# Metabolite levels in Synechococcus elongatus PCC 11801 engineered with OgdA and SsaD compared with wild type

Cyanobacteria lack 2-oxoglutarate dehydrogenase, and Synechococcus elongatus also lacks the bypass found in some other cyanobacteria, so its TCA cycle is broken between 2-oxoglutarate and succinate. This strain expresses 2-oxoglutarate decarboxylase (OgdA) and succinate-semialdehyde dehydrogenase (SsaD), which together convert 2-oxoglutarate to succinate, and it also carries a deletion of the native gene DOP62_03525. The aim of the engineering was succinate production. Engineered and wild-type cells were grown at 38 °C under 1% CO2, and a targeted metabolite panel was measured by LC-MS against a 13C-labelled wild-type extract.

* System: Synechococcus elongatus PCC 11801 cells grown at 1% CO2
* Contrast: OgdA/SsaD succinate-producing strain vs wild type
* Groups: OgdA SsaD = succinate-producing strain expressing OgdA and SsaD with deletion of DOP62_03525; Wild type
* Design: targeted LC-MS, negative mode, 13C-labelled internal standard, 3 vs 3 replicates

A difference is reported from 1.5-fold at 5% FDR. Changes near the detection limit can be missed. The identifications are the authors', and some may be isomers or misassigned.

Of 50 compounds compared, 10 were higher and 5 lower in “OgdA SsaD” than in “Wild type”.

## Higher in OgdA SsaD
Glutathione disulfide: 2.6x, 3/3 agree; NADP+: 2.6x, 3/3 agree; GDP-mannose: 2.5x, 3/3 agree; dTDP-rhamnose: 2.3x, 3/3 agree; ADP-glucose: 2.3x, 3/3 agree; UDP-glucuronic acid: 2.1x, 3/3 agree; UDP-glucose: 2.1x, 3/3 agree; Sedoheptulose 1,7-bisphosphate: 1.9x, 3/3 agree; ADP-ribose 1'',2''-cyclic phosphate: 1.9x, 3/3 agree.
UDP-xylose: 1.7x, 3/3 agree.

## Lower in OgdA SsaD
NAD+: 2.5x, 3/3 agree; Sucrose 6-phosphate: 2x, 3/3 agree; Glycine: 1.6x, 3/3 agree; Sucrose: 1.6x, 3/3 agree; Sedoheptulose 7-phosphate: 1.6x, 3/3 agree.

Nucleotide sugars are prominent among the higher metabolites: GDP-mannose, dTDP-rhamnose, ADP-glucose, UDP-glucose, UDP-glucuronic acid and UDP-xylose all rose roughly two-fold. These compounds are precursors of glycogen and cell-surface polysaccharides. NADP+ and glutathione disulfide were higher, while NAD+, sucrose and sucrose 6-phosphate were lower, pointing to shifts in redox cofactors and carbon storage.